Title: Solanum lycopersicum LOC101254866 (Uncharacterized protein) [A0A3Q7IZ03]

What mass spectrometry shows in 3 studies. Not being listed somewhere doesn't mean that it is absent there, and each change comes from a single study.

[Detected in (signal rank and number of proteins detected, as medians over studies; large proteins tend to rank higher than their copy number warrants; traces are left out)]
stamen — #79 of 2100 (1 study)
leaf — #99 of 2100 (1 study)

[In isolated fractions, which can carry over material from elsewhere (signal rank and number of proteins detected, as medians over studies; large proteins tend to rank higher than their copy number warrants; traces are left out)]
phloem exudate — #12 of 1900 (1 study)